## Effect of RNase treatment on TLR7-probe proximity labelling at the surface of human MEL562 melanoma cells

Human MEL562 melanoma cells were labelled with a recombinant RNA-sensing TLR7 probe that directs biotin tagging to proteins near RNA on the cell surface, and the tagged proteins were pulled down with streptavidin. Cells treated with RNase were compared with untreated cells that were probed the same way. Degrading surface RNA should remove the probe's target, so proteins that lose labelling are those whose proximity to the probe depends on RNA.

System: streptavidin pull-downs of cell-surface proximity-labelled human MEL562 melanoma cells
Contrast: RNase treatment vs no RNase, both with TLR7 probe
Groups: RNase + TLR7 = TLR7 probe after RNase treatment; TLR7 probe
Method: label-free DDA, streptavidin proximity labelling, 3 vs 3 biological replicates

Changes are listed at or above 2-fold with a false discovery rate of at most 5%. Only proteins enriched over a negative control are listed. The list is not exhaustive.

Of 4010 proteins tested, none was higher and 105 lower in “RNase + TLR7” than in “TLR7 probe”.

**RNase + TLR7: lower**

| gene or accession | name | factor |
| --- | --- | --- |
| CD59 | CD59 glycoprotein | 65× |
| CD44 | CD44 antigen | 44× |
| ENPP1 | Ectonucleotide pyrophosphatase/phosphodiesterase family member 1 | 43× |
| HSPG2 | Basement membrane-specific heparan sulfate proteoglycan core protein | 39× |
| NRCAM | Neuronal cell adhesion molecule | 37× |
| CD58 | Lymphocyte function-associated antigen 3 | 31× |
| IGF1R | Insulin-like growth factor 1 receptor | 31× |
| IL27RA | Interleukin 27 receptor, alpha, isoform CRA_a | 31× |
| PLXNB2 | Plexin-B2 | 31× |
| CPM | Carboxypeptidase M | 26× |
| PCDH7 | Protocadherin-7 | 25× |
| B2RBH2 | cDNA, FLJ95508, highly similar to Homo sapiens 5'-nucleotidase, ecto (CD73) (NT5E), mRNA | 25× |
| B7Z5W1 | cDNA FLJ54854, highly similar to Junctional adhesion molecule A | 19× |
| CADM4 | Cell adhesion molecule 4 | 18× |
| MPZL1 | Myelin protein zero-like 1, isoform CRA_b | 17× |
| MPZ | Myelin protein P0 | 17× |
| CEACAM1 | Cell adhesion molecule CEACAM1 | 16× |
| SLC39A6 | Zinc transporter ZIP6 | 16× |
| ITGB1 | Integrin beta-1 | 15× |
| CD109 | CD109 antigen | 14× |
| PVR | Poliovirus receptor | 14× |
| INSR | Insulin receptor | 13× |
| BTN2A1 | Butyrophilin subfamily 2 member A1 | 13× |
| CD46 | Membrane cofactor protein | 13× |
| PROCR | Endothelial protein C receptor | 13× |
| IGSF3 | Immunoglobulin superfamily member 3 | 12× |
| KIT | Mast/stem cell growth factor receptor Kit | 11× |
| LRRC4B | Leucine-rich repeat-containing protein 4B | 11× |
| ICAM1 | Intercellular adhesion molecule 1 | 10× |
| ITGAV | ITGAV protein | 10× |
| ITGA1 | Integrin alpha-1 | 10× |
| CSPG4 | Chondroitin sulfate proteoglycan 4 | 9.9× |
| SCARB1 | Scavenger receptor class B, member 1, isoform CRA_b | 9× |
| FZD7 | Frizzled-7 | 8.6× |
| A0A140VJM0 | Testicular tissue protein Li 96 | 8.6× |
| TMEM30A | Cell cycle control protein 50A | 8.6× |
| PTPRJ | Receptor-type tyrosine-protein phosphatase eta | 8.5× |
| NOTCH2 | Neurogenic locus notch homolog protein 2 | 8.3× |
| IGSF8 | Immunoglobulin superfamily member 8 | 8.3× |
| PTGFRN | Prostaglandin F2 receptor negative regulator | 7.8× |
| PCDHGC3 | Protocadherin gamma-C3 | 7.7× |
| TLR7 | TLR7 | 7.6× |
| B4E0X1 | Beta-2-microglobulin | 7.6× |
| ADGRE5 | Adhesion G protein-coupled receptor E5 | 7.4× |
| PTPRM | Receptor-type tyrosine-protein phosphatase mu | 7× |
| LRRC8E | Volume-regulated anion channel subunit LRRC8E | 6.9× |
| B4E0Z6 | cDNA FLJ59809, highly similar to Bone marrow stromal antigen 2 | 6.7× |
| NRP2 | Neuropilin-2 | 6.6× |
| SEMA5A | Semaphorin 5A isoform A | 6.2× |
| NECTIN2 | Nectin-2 | 6× |
| ITGA2 | Integrin alpha-2 | 5.9× |
| PLXNA1 | Plexin-A1 | 5.5× |
| RPIA | Ribose-5-phosphate isomerase | 5.4× |
| FN1 | Fibronectin 1, isoform CRA_n | 5.4× |
| ITGB8 | Integrin beta-8 | 5× |
| SEMA6A | Sema domain, transmembrane domain (TM), and cytoplasmic domain, (Semaphorin) 6A, isoform CRA_d | 5× |
| ENTPD1 | Ectonucleoside triphosphate diphosphohydrolase 1 | 5× |
| DCBLD2 | Discoidin, CUB and LCCL domain-containing protein 2 | 4.7× |
| LRP1 | Prolow-density lipoprotein receptor-related protein 1 | 4.5× |
| CEMIP2 | Cell surface hyaluronidase CEMIP2 | 4.4× |
| LDLRAD3 | Low-density lipoprotein receptor class A domain-containing protein 3 | 4.3× |
| PTPRF | Receptor-type tyrosine-protein phosphatase F | 4.3× |
| STXBP5 | Syntaxin-binding protein 5 | 4× |
| CD48 | CD48 antigen | 3.9× |
| LRRC8A | Leucine rich repeat containing 8 family, member A, isoform CRA_a | 3.9× |
| CD320 | CD320 antigen | 3.9× |
| DKFZp686N02209 | Uncharacterized protein DKFZp686N02209 | 3.9× |
| ITGB3 | Integrin beta | 3.8× |
| VLDLR | Very low-density lipoprotein receptor | 3.7× |
| FAM168A | Protein FAM168A | 3.5× |
| MCAM | Cell surface glycoprotein MUC18 | 3.4× |
| MELTF | Melanotransferrin | 3.2× |
| B4DNE1 | cDNA FLJ52708, highly similar to Basigin | 3.1× |
| LRP8 | Low-density lipoprotein receptor-related protein 8 | 3× |
| A8K6Q8 | cDNA FLJ75881, highly similar to Homo sapiens transferrin receptor (p90, CD71) (TFRC), mRNA | 2.8× |
| A8K2X4 | cDNA FLJ75401, highly similar to Homo sapiens endoglin (Osler-Rendu-Weber syndrome 1), mRNA | 2.5× |
| A8KAQ3 | Sortilin | 2.5× |
| COMMD5 | COMM domain-containing protein 5 | 2.4× |
| SMG8 | Nonsense-mediated mRNA decay factor SMG8 | 2.4× |
| PLP1 | Myelin proteolipid protein | 2.3× |
| ADAM10 | ADAM metallopeptidase domain 10, isoform CRA_b | 2.3× |
| ITGB5 | Integrin beta-5 | 2.3× |
| B2R6P3 | cDNA, FLJ93047, highly similar to Homo sapiens matrix metallopeptidase 14 (membrane-inserted) (MMP14), mRNA | 2.3× |

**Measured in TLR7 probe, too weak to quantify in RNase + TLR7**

| gene | protein name | replicates detected |
| --- | --- | --- |
| CNTN1 | Contactin 1, isoform CRA_a | 3/3 |
| PLAUR | Urokinase plasminogen activator surface receptor | 3/3 |
| CELSR2 | Cadherin EGF LAG seven-pass G-type receptor 2 | 3/3 |
| FAT1 | Protocadherin Fat 1 | 3/3 |
| SCARF2 | Scavenger receptor class F member 2 | 3/3 |
| PTPRG | Receptor-type tyrosine-protein phosphatase gamma | 3/3 |
| CD99L2 | CD99 antigen-like 2, isoform CRA_d | 3/3 |
| A8K6Q6 | CD276 antigen | 3/3 |
| MET | Met proto-oncogene (Hepatocyte growth factor receptor), isoform CRA_a | 3/3 |
| PLXNC1 | Plexin-C1 | 3/3 |
| NOTCH3 | Neurogenic locus notch homolog protein 3 | 3/3 |
| NEO1 | Neogenin | 3/3 |
| IFNGR1 | Interferon gamma receptor 1 isoform 1 | 3/3 |
| DCHS1 | Protocadherin-16 | 3/3 |
| ITGA9 | Integrin alpha-9 | 3/3 |
| KIRREL1 | Kin of IRRE-like protein 1 | 3/3 |
| CLMP | CXADR-like membrane protein | 3/3 |
| C1orf71 | Chromosome 1 open reading frame 71, isoform CRA_d | 3/3 |
| PTPRS | Receptor-type tyrosine-protein phosphatase S | 3/3 |
| CDH2 | Cadherin 2, type 1, N-cadherin (Neuronal), isoform CRA_b | 3/3 |
| EFNB1 | Ephrin-B1 | 3/3 |
| B2R7F8 | Plasminogen | 3/3 |

The proteins that lose labelling after RNase are almost all surface glycoproteins, including CD59, CD44, ENPP1, ICAM1, KIT and MET. Among them is the heparan sulfate proteoglycan perlecan (HSPG2), which fits the proposed link between surface RNA and heparan sulfate. These are proteins captured by proximity to the probe, so the change reflects RNA-dependent labelling and not a change in how much of each protein the cells make.